## Vps35 (Vacuolar protein sorting-associated protein 35), Rattus norvegicus

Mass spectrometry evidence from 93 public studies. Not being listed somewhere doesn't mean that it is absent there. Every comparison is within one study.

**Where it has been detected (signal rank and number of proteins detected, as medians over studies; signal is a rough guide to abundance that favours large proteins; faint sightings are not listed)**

• cultured neuronal cells	rank 240 of 6300 (1 study)
• cardiomyocyte-neuron co-culture	rank 160 of 2500 (1 study)
• neurointermediate lobe of pituitary	rank 300 of 7400 (2 studies, 290 to 320)
• Sertoli cells	rank 290 of 4400 (1 study)
• cerebellum molecular layer	rank 350 of 5100 (1 study)
• left atrium	rank 370 of 5600 (1 study)
• cortical neurons	rank 290 of 3300 (2 studies, 240 to 330)
• spermatocytes	rank 340 of 4300 (1 study)
• right atrium	rank 390 of 5700 (1 study)
• cochlea	rank 240 of 2000 (1 study)
• cerebellar white matter	rank 410 of 4900 (1 study)
• frontal cortex	rank 450 of 5800 (2 studies, 320 to 590)
• NR8383 cells	rank 470 of 6000 (1 study)
• spermatids	rank 400 of 4200 (1 study)
• hippocampus	rank 400 of 4200 (10 studies, middle half 360 to 560)
• RCS cells	rank 360 of 3400 (1 study)
• cardiac fibroblasts	rank 330 of 2800 (1 study)
• neocortex	rank 370 of 3300 (1 study)
• oligodendrocyte precursor cells	rank 380 of 3400 (1 study)
• medial amygdala	rank 430 of 4500 (1 study)
• INS-1E cells	rank 520 of 6300 (2 studies, 370 to 660)
• biotube graft	rank 260 of 1600 (1 study)
• medial prefrontal cortex	rank 460 of 4500 (1 study)
• right ventricle	rank 520 of 5300 (1 study)
• trigeminal ganglion	rank 500 of 4800 (1 study)
• left ventricle	rank 530 of 5400 (1 study)
• PC12 cells	rank 470 of 3700 (2 studies, 240 to 690)
• kidney	rank 610 of 6200 (4 studies, 450 to 700)
• brain	rank 450 of 3300 (5 studies, 280 to 1500)
• astrocytes	rank 370 of 2200 (2 studies, 280 to 470)
• primitive heart tube	rank 670 of 7100 (1 study)
• lung	rank 700 of 7600 (2 studies, 560 to 830)
• heart primordium	rank 700 of 7200 (1 study)
• nucleus accumbens	rank 650 of 5900 (2 studies, 360 to 930)
• INS-1 cells	rank 620 of 5000 (1 study)
• ovary	rank 460 of 2400 (1 study)
• cardiomyocytes	rank 610 of 4000 (3 studies, 340 to 1200)
• testis	rank 650 of 4400 (2 studies, 570 to 720)
• thymus	rank 620 of 3800 (1 study)
• cerebral cortex	rank 650 of 3900 (1 study)
• heart	rank 640 of 3200 (10 studies, middle half 580 to 790)
• heart left ventricle	rank 660 of 3300 (4 studies, 330 to 860)
• prostate	rank 730 of 3900 (1 study)
• kidney tubules	rank 960 of 5900 (1 study)
• liver	rank 820 of 3600 (8 studies, middle half 690 to 880)
• visual cortex	rank 600 of 1900 (1 study)
• periodontal ligament	rank 360 of 600 (1 study)
• spinal dorsal horn	rank 610 of 1700 (1 study)
• colon	rank 660 of 1800 (1 study)
• bone marrow mesenchymal stromal cells	rank 1300 of 7300 (1 study)
• glomerulus	rank 1300 of 6200 (1 study)
• spinal cord	rank 1300 of 6700 (2 studies, 1100 to 1600)
• skeletal muscle	rank 980 of 3400 (1 study)
• bronchoalveolar lavage fluid	rank 600 of 1100 (1 study)
• C6 cells	rank 510 of 770 (1 study)
• submandibular gland	rank 1300 of 4700 (1 study)
• cerebrospinal fluid	rank 640 of 990 (1 study)
• atrial cardiomyocytes	rank 1500 of 4400 (1 study)
• primary hepatocytes	rank 1100 of 2200 (1 study)
• urine	rank 1100 of 1900 (1 study)
• R28 cells	rank 2500 of 4200 (1 study)

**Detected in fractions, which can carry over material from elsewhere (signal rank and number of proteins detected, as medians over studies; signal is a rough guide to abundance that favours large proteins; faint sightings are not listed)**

• hippocampus, synaptosomes	rank 130 of 2100 (1 study)
• INS-1E cells, membranes	rank 390 of 9300 (1 study)
• frontal cortex, synaptosomes	rank 400 of 6700 (1 study)
• cultured neuronal cells, culture medium	rank 370 of 2900 (1 study)
• L6 myoblasts, membranes	rank 560 of 6200 (1 study)
• striatum, membranes	rank 360 of 2400 (1 study)
• hippocampus, synaptoneurosomes	rank 580 of 3800 (1 study)
• INS-1E cells, cytoplasm	rank 1100 of 6800 (1 study)
• INS-1E cells, nucleus	rank 1500 of 9300 (1 study)
• liver, microsomes	rank 1300 of 5400 (1 study)

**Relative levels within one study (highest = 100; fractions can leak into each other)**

• kidney 100, lung 85, testis 67, skeletal muscle 41
• brain 100, kidney 80, testis 73, liver 49
• fractions of INS-1E cells: membranes 100, whole 56, cytoplasm 40, nucleus 27

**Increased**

• membrane-enriched fraction of rat L6 myoblast cell line differentiated into myotubes | 7-day myotubes vs undifferentiated myoblasts | 1.4× (n=3)

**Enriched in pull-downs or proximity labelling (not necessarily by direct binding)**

• anti-AKAP2 immunoprecipitations from primary rat cardiac fibroblasts | AKAP2 immunoprecipitation vs control IgG | 6.6× (n=3)
• streptavidin pull-downs from adult rat cardiomyocytes expressing Cavβ2b-V5-APEX2, treated with biotin-phenol | biotinylated (+H2O2) vs non-activated (-H2O2) Cavβ2b-APEX2 pull-down | quantified only in with H2O2 (n=3)

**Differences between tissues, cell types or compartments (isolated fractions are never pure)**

• Rattus norvegicus | brain vs liver | 2× higher (n=3)
• Rattus norvegicus | C6 glioma cells vs astrocytes | 1.7× lower (n=11)
• femoral bone tissue of rats | defect callus with scaffold vs contralateral bone, diabetic rats, 21 days | 1.7× lower (n=4)
• Rattus norvegicus INS-1E cells | cytoplasm vs total lysate | 1.8× lower (n=3)
• Rattus norvegicus INS-1E cells | nucleus vs total lysate | 2.2× lower (n=3)
• Rattus norvegicus | kidney vs liver | 1.6× higher (n=3)
• Rattus norvegicus | tubules vs glomeruli, after ex vivo perifusion | 1.9× higher (n=3)
• Rattus norvegicus | leg muscle vs kidney | 2.2× lower (n=4)
• Rattus norvegicus | testis vs liver | 1.5× higher (n=3)